== PUT4 Proline-specific permease in Saccharomyces cerevisiae [P15380] ==

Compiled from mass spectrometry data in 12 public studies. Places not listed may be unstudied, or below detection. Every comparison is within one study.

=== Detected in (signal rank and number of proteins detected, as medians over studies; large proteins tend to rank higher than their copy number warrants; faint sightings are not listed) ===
  cultured cells: rank 2300 of 3900 (7 studies, 340 to 3600)

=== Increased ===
  nitrogen limitation (C/N 30) vs carbon limitation, in Saccharomyces cerevisiae chemostat cultures at dilution rate 0.2 per hour: 5.3x (n=2)
  nitrogen limitation (C/N 50) vs carbon limitation, in Saccharomyces cerevisiae chemostat cultures at dilution rate 0.2 per hour: 5.7x (n=2)
  nitrogen limitation (C/N 115) vs carbon limitation, in Saccharomyces cerevisiae chemostat cultures at dilution rate 0.2 per hour: 5.2x (n=2)
  oleate vs glucose as carbon source, in whole cells of Saccharomyces cerevisiae strain BY4741: quantified only in oleate (n=4)

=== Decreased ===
  2 h recovery vs YPE growth, wild type, in Saccharomyces cerevisiae cells: 7.4x (n=3)
  37 °C vs 23 °C in wild type, in mitochondria isolated from Saccharomyces cerevisiae YPH499 cells: 2.2x (n=4)

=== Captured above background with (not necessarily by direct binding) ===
  Hsp78-GFP pull-down vs control pull-down, in anti-GFP pull-downs from Saccharomyces cerevisiae cells grown in galactose medium: quantified only in WT Hsp78-GFP (n=4)

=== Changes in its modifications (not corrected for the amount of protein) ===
  S96 phosphorylation (P15380): rapamycin for 1 h vs untreated, in npr1 deletion cells, in Saccharomyces cerevisiae cells grown in synthetic dextrose complete medium: 8.3x higher (n=3)
  S96 phosphorylation (P15380): nitrogen starvation vs exponential growth, wild type, in Saccharomyces cerevisiae wild-type cells grown in synthetic dextrose complete medium: 5x higher (n=6)